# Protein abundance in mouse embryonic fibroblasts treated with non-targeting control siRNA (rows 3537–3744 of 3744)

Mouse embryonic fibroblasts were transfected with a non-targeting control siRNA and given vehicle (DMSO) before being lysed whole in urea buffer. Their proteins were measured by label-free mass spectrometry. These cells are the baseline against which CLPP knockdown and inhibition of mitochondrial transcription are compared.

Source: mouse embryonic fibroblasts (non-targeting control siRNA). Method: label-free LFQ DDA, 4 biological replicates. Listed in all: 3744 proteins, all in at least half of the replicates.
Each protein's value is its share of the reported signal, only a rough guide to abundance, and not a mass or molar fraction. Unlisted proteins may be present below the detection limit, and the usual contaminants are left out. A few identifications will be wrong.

Zfyve16 (Zinc finger FYVE domain-containing protein 16): 15 ppm, detected in 3 of 4; Golga1 (Golgin subfamily A member 1): 15 ppm; Mfn1 (Mitofusin-1): 15 ppm; Brd7 (Bromodomain-containing protein 7): 14 ppm; Ints14 (Integrator complex subunit 14): 14 ppm; Golt1b (Vesicle transport protein GOT1B): 14 ppm; Rbmx (RNA-binding motif protein, X chromosome): 14 ppm; Nr3c1 (Glucocorticoid receptor): 14 ppm, detected in 2 of 4; Espl1 (Separin): 14 ppm; Irf2bpl (Probable E3 ubiquitin-protein ligase IRF2BPL): 14 ppm; Ckap2l (Cytoskeleton-associated protein 2-like): 14 ppm; Gins3 (DNA replication complex GINS protein PSF3): 14 ppm; Rasa3 (Ras GTPase-activating protein 3): 14 ppm; Sbf1 (Myotubularin-related protein 5): 14 ppm; Cdca5 (Sororin): 14 ppm, detected in 2 of 4; Rab3d (Ras-related protein Rab-3D): 14 ppm.
Eif2d (Eukaryotic translation initiation factor 2D): 14 ppm; Mrps17 (Small ribosomal subunit protein uS17m): 14 ppm; Fut11 (GDP-fucose protein O-fucosyltransferase 4): 14 ppm; Zc3h13 (Zinc finger CCCH domain-containing protein 13): 14 ppm; Cemip2 (Cell surface hyaluronidase): 14 ppm; Cspg4 (Chondroitin sulfate proteoglycan 4): 14 ppm; Lpcat4 (Lysophospholipid acyltransferase LPCAT4): 14 ppm; Mrpl17 (Large ribosomal subunit protein bL17m): 14 ppm, detected in 3 of 4; Bptf (Bromodomain PHD finger transcription factor): 14 ppm; Ep400 (E1A-binding protein p400): 14 ppm; Cobll1 (Cordon-bleu protein-like 1): 14 ppm; Tut1 (Speckle targeted PIP5K1A-regulated poly(A) polymerase): 14 ppm; Trim32 (E3 ubiquitin-protein ligase TRIM32): 14 ppm; Ddx51 (ATP-dependent RNA helicase DDX51): 14 ppm; Fbxw8 (F-box/WD repeat-containing protein 8): 14 ppm, detected in 3 of 4; Ube2j1 (Ubiquitin-conjugating enzyme E2 J1): 14 ppm.
Tfcp2 (Alpha-globin transcription factor CP2): 13 ppm; Trmt61a (tRNA (adenine(58)-N(1))-methyltransferase catalytic subunit TRMT61A): 13 ppm; Pigk (GPI-anchor transamidase): 13 ppm; Tsc22d2 (TSC22 domain family protein 2): 13 ppm, detected in 3 of 4; Ecsit (Evolutionarily conserved signaling intermediate in Toll pathway, mitochondrial): 13 ppm; Nf1 (Neurofibromin): 13 ppm, detected in 3 of 4; Xpo6 (Exportin-6): 13 ppm; Erlec1 (Endoplasmic reticulum lectin 1): 13 ppm; Bckdk (Branched-chain alpha-ketoacid dehydrogenase kinase): 13 ppm; Hccs (Holocytochrome c-type synthase): 13 ppm, detected in 2 of 4; Prune2 (Protein prune homolog 2): 13 ppm; Lias (Lipoyl synthase, mitochondrial): 13 ppm; Fdxr (NADPH:adrenodoxin oxidoreductase, mitochondrial): 13 ppm; Dapk3 (Death-associated protein kinase 3): 13 ppm, detected in 2 of 4; Armh3 (Armadillo-like helical domain-containing protein 3): 13 ppm; Thada (tRNA (32-2'-O)-methyltransferase regulator THADA): 13 ppm.
Naglu (Alpha-N-acetylglucosaminidase): 13 ppm; Smap2 (Stromal membrane-associated protein 2): 13 ppm, detected in 3 of 4; Nit1 (Deaminated glutathione amidase): 13 ppm, detected in 3 of 4; Irf3 (Interferon regulatory factor 3): 13 ppm; Ass1 (Argininosuccinate synthase): 13 ppm, detected in 3 of 4; Polr1b (DNA-directed RNA polymerase I subunit RPA2): 13 ppm, detected in 3 of 4; Ldlrap1 (Low density lipoprotein receptor adapter protein 1): 13 ppm; Hax1 (HCLS1-associated protein X-1): 13 ppm; Pdzd8 (PDZ domain-containing protein 8): 13 ppm, detected in 2 of 4; Uxs1 (UDP-glucuronic acid decarboxylase 1): 13 ppm, detected in 3 of 4; Nab1 (NGFI-A-binding protein 1): 12 ppm, detected in 3 of 4; Tcf12 (Transcription factor 12): 12 ppm; Fbxo22 (F-box only protein 22): 12 ppm, detected in 2 of 4; Vps16 (Vacuolar protein sorting-associated protein 16 homolog): 12 ppm; Acp6 (Lysophosphatidic acid phosphatase type 6): 12 ppm; Ufl1 (E3 UFM1-protein ligase 1): 12 ppm, detected in 3 of 4.
Acap2 (Arf-GAP with coiled-coil, ANK repeat and PH domain-containing protein 2): 12 ppm, detected in 3 of 4; Mia2 (Melanoma inhibitory activity protein 2): 12 ppm; Magi3 (Membrane-associated guanylate kinase, WW and PDZ domain-containing protein 3): 12 ppm; Taf5 (Transcription initiation factor TFIID subunit 5): 12 ppm; Ncor2 (Nuclear receptor corepressor 2): 12 ppm; Phactr4/Phactr1 (Phosphatase and actin regulator 4): 12 ppm, detected in 2 of 4; Trappc5 (Trafficking protein particle complex subunit 5): 12 ppm, detected in 3 of 4; Stam (Signal transducing adapter molecule 1): 12 ppm, detected in 2 of 4; Pik3r4 (Phosphoinositide 3-kinase regulatory subunit 4): 12 ppm, detected in 3 of 4; Gxylt1 (Glucoside xylosyltransferase 1): 12 ppm; Thyn1 (Thymocyte nuclear protein 1): 12 ppm; Ttf2 (Transcription termination factor 2): 12 ppm, detected in 3 of 4; Gsk3a (Glycogen synthase kinase-3 alpha): 12 ppm, detected in 2 of 4; Pik3c3 (Phosphatidylinositol 3-kinase catalytic subunit type 3): 12 ppm; Rab22a (Ras-related protein Rab-22A): 12 ppm; Cog2 (Conserved oligomeric Golgi complex subunit 2): 12 ppm.
Ascc3 (Activating signal cointegrator 1 complex subunit 3): 12 ppm; Tnrc6b (Trinucleotide repeat-containing gene 6B protein): 12 ppm; Ccdc137 (Coiled-coil domain-containing protein 137): 12 ppm, detected in 2 of 4; Maged2 (Melanoma-associated antigen D1): 12 ppm; Hsdl1 (Inactive hydroxysteroid dehydrogenase-like protein 1): 11 ppm; Ppm1f (Protein phosphatase 1F): 11 ppm, detected in 3 of 4; Fignl1 (Fidgetin-like protein 1): 11 ppm; Mastl (Serine/threonine-protein kinase greatwall): 11 ppm; Sel1l (Protein sel-1 homolog 1): 11 ppm, detected in 2 of 4; Yju2 (Splicing factor YJU2): 11 ppm, detected in 3 of 4; Mcm3ap (Germinal-center associated nuclear protein): 11 ppm; Enpp4/Enpp7 (Bis(5'-adenosyl)-triphosphatase enpp4): 11 ppm, detected in 3 of 4; Ankrd13a (Ankyrin repeat domain-containing protein 13A): 11 ppm, detected in 3 of 4; Isg20l2 (Interferon-stimulated 20 kDa exonuclease-like 2): 11 ppm; Cadm1 (Cell adhesion molecule 1): 11 ppm, detected in 2 of 4; Arid1b (AT-rich interactive domain-containing protein 1B): 11 ppm.
Ube2a (Ubiquitin-conjugating enzyme E2 A): 11 ppm, detected in 2 of 4; Naf1 (H/ACA ribonucleoprotein complex non-core subunit NAF1): 11 ppm, detected in 3 of 4; Cog8 (Conserved oligomeric Golgi complex subunit 8): 11 ppm, detected in 3 of 4; Mtrr (Methionine synthase reductase): 11 ppm, detected in 3 of 4; Mtmr9 (Myotubularin-related protein 9): 11 ppm; Ranbp9 (Ran-binding protein 9): 11 ppm, detected in 2 of 4; Sec14l1 (SEC14-like protein 1): 11 ppm; Cactin (Splicing factor Cactin): 11 ppm; Lonp2 (Lon protease homolog 2, peroxisomal): 11 ppm; Ints4 (Integrator complex subunit 4): 11 ppm; Pxk (PX domain-containing protein kinase-like protein): 11 ppm; Ppp1r13l (RelA-associated inhibitor): 10 ppm; Nek9 (Serine/threonine-protein kinase Nek9): 10 ppm; Alkbh7 (Alpha-ketoglutarate-dependent dioxygenase alkB homolog 7, mitochondrial): 10 ppm, detected in 3 of 4; Ncoa3 (Nuclear receptor coactivator 3): 10 ppm; Tbc1d9b (TBC1 domain family member 9B): 10 ppm, detected in 3 of 4.
Mtmr12 (Myotubularin-related protein 12): 10 ppm; Dennd4c (DENN domain-containing protein 4C): 10 ppm; Frmd8 (FERM domain-containing protein 8): 10 ppm, detected in 3 of 4; Tubgcp2 (Gamma-tubulin complex component 2): 10 ppm; Axl (Tyrosine-protein kinase receptor UFO): 10 ppm; Tsc2 (Tuberin): 10 ppm; Srpk2 (SRSF protein kinase 2): 10 ppm; Snx18 (Sorting nexin-18): 10 ppm, detected in 2 of 4; Mapk8 (Mitogen-activated protein kinase 8): 10 ppm; Alkbh3 (Alpha-ketoglutarate-dependent dioxygenase alkB homolog 3): 9.8 ppm, detected in 3 of 4; Noct (Nocturnin): 9.7 ppm, detected in 3 of 4; Usp24 (Ubiquitin carboxyl-terminal hydrolase 24): 9.6 ppm; Snx8 (Sorting nexin-8): 9.5 ppm; Scrn1 (Secernin-1): 9.5 ppm, detected in 2 of 4; Brat1 (Integrator complex assembly factor BRAT1): 9.4 ppm; Hspa12b (Heat shock 70 kDa protein 12B): 9.4 ppm, detected in 3 of 4.
Coasy (Bifunctional coenzyme A synthase): 9.4 ppm; Gtf2h4 (General transcription factor IIH subunit 4): 9.4 ppm, detected in 3 of 4; Xpnpep3 (Xaa-Pro aminopeptidase 3): 9.3 ppm, detected in 2 of 4; Vps35l (VPS35 endosomal protein-sorting factor-like): 9.3 ppm; Micu1 (Calcium uptake protein 1, mitochondrial): 9.2 ppm, detected in 2 of 4; Mtmr3 (Phosphatidylinositol-3,5-bisphosphate 3-phosphatase MTMR3): 9.2 ppm; Cdk13 (Cyclin-dependent kinase 13): 9.2 ppm, detected in 3 of 4; Uaca (Uveal autoantigen with coiled-coil domains and ankyrin repeats): 9.1 ppm; Atm (Serine-protein kinase ATM): 9.1 ppm; Bst2 (Bone marrow stromal antigen 2): 9.1 ppm; Foxp4 (Forkhead box protein P4): 9.1 ppm; Sh3pxd2a (SH3 and PX domain-containing protein 2A): 9 ppm; Piezo1 (Piezo-type mechanosensitive ion channel component 1): 9 ppm; Med7 (Mediator of RNA polymerase II transcription subunit 7): 8.9 ppm, detected in 2 of 4; Fblim1 (Filamin-binding LIM protein 1): 8.9 ppm, detected in 2 of 4; Plcd1 (1-phosphatidylinositol 4,5-bisphosphate phosphodiesterase delta-1): 8.8 ppm.
Nom1 (Nucleolar MIF4G domain-containing protein 1): 8.8 ppm; Ppm1l (Protein phosphatase 1L): 8.8 ppm; Dgke (Diacylglycerol kinase epsilon): 8.6 ppm; Gtf2h1 (General transcription factor IIH subunit 1): 8.6 ppm; Rapgef2 (Rap guanine nucleotide exchange factor 2): 8.6 ppm, detected in 3 of 4; Utp25 (U3 small nucleolar RNA-associated protein 25 homolog): 8.5 ppm, detected in 3 of 4; Ncor1 (Nuclear receptor corepressor 1): 8.3 ppm; Hdac3 (Histone deacetylase 3): 8.3 ppm; Ammecr1 (Nuclear protein AMMECR1): 8.3 ppm; Crybg1 (Crystallin beta-gamma domain containing 1): 8.1 ppm; Drosha (Ribonuclease 3): 8.1 ppm; Ckap2 (Cytoskeleton-associated protein 2): 8 ppm; Anxa8 (Annexin A8): 8 ppm; Lcmt1 (Leucine carboxyl methyltransferase 1): 8 ppm, detected in 2 of 4; Copg2 (Coatomer subunit gamma-2): 8 ppm; Chmp7 (Charged multivesicular body protein 7): 7.8 ppm, detected in 2 of 4.
Ikbkb (Inhibitor of nuclear factor kappa-B kinase subunit beta): 7.7 ppm, detected in 2 of 4; G6pc3 (Glucose-6-phosphatase 3): 7.7 ppm, detected in 2 of 4; Virma (Protein virilizer homolog): 7.7 ppm, detected in 3 of 4; Angel2 (Protein angel homolog 2): 7.7 ppm; Cgnl1 (Cingulin-like protein 1): 7.6 ppm; Stx18 (Syntaxin-18): 7.5 ppm; Ubp1 (Upstream-binding protein 1): 7.4 ppm, detected in 2 of 4; Vps50 (Syndetin): 7.3 ppm, detected in 3 of 4; Smg1 (Serine/threonine-protein kinase SMG1): 7.2 ppm, detected in 3 of 4; Rpap1 (RNA polymerase II-associated protein 1): 7.1 ppm; Rigi (Antiviral innate immune response receptor RIG-I): 7 ppm, detected in 2 of 4; Pign (GPI ethanolamine phosphate transferase 1): 7 ppm, detected in 3 of 4; Stat2 (Signal transducer and activator of transcription 2): 6.9 ppm; Apaf1 (Apoptotic protease-activating factor 1): 6.9 ppm, detected in 2 of 4; Manba (Beta-mannosidase): 6.8 ppm; Cd109 (CD109 antigen): 6.8 ppm, detected in 2 of 4.
Nfkbie (NF-kappa-B inhibitor epsilon): 6.8 ppm, detected in 2 of 4; Ankrd28 (Serine/threonine-protein phosphatase 6 regulatory ankyrin repeat subunit A): 6.7 ppm; Qsox2 (Sulfhydryl oxidase 2): 6.6 ppm, detected in 2 of 4; Gigyf1 (GRB10-interacting GYF protein 1): 6.6 ppm, detected in 3 of 4; B3glct (Beta-1,3-glucosyltransferase): 6.5 ppm; Itga6 (Integrin alpha-6): 6.4 ppm, detected in 3 of 4; Ltbp3 (Latent-transforming growth factor beta-binding protein 3): 6.4 ppm, detected in 3 of 4; Ddx11 (ATP-dependent DNA helicase DDX11): 6.3 ppm, detected in 3 of 4; Rptor (Regulatory-associated protein of mTOR): 6.3 ppm; Usp8 (Ubiquitin carboxyl-terminal hydrolase 8): 6.2 ppm, detected in 2 of 4; Akap11 (A kinase anchor protein 11): 6 ppm; Mettl13 (eEF1A lysine and N-terminal methyltransferase): 5.9 ppm, detected in 2 of 4; Coro7 (Coronin-7): 5.7 ppm; Setd2 (Histone-lysine N-methyltransferase SETD2): 5.7 ppm, detected in 2 of 4; 2410002F23Rik (RIKEN cDNA 2410002F23 gene): 5.4 ppm; Exoc5 (Exocyst complex component 5): 5.4 ppm, detected in 2 of 4.
Prmt9 (Protein arginine N-methyltransferase 9): 5.1 ppm; Myh7 (Myosin-7): 5 ppm, detected in 2 of 4; Slc25a20 (Mitochondrial carnitine/acylcarnitine carrier protein): 4.8 ppm; Ptpn9 (Tyrosine-protein phosphatase non-receptor type 9): 4.2 ppm, detected in 3 of 4; Grpel2 (GrpE protein homolog 2, mitochondrial): 4.2 ppm, detected in 2 of 4; Tanc1 (Protein TANC1): 4.2 ppm, detected in 3 of 4; Eef1akmt4/Eef1akmt4-Ece2 (EEF1A lysine methyltransferase 4): 3.9 ppm, detected in 3 of 4; Lactb (Serine beta-lactamase-like protein LACTB, mitochondrial): 3.8 ppm, detected in 2 of 4; Med13 (Mediator of RNA polymerase II transcription subunit 13): 3.6 ppm, detected in 2 of 4; Coq9 (Ubiquinone biosynthesis protein COQ9, mitochondrial): 3.5 ppm, detected in 2 of 4; Zbtb11 (Zinc finger and BTB domain-containing protein 11): 2.7 ppm; Ltbp1 (Latent-transforming growth factor beta-binding protein 1): 2.6 ppm, detected in 3 of 4; Cdca2 (Cell division cycle-associated protein 2): 2.5 ppm, detected in 2 of 4; Tti1 (TELO2-interacting protein 1 homolog): 1.8 ppm, detected in 2 of 4; Ppp2r5a (Serine/threonine-protein phosphatase 2A 56 kDa regulatory subunit alpha isoform): 1.5 ppm, detected in 2 of 4; Nbea (Neurobeachin): 1.1 ppm, detected in 3 of 4.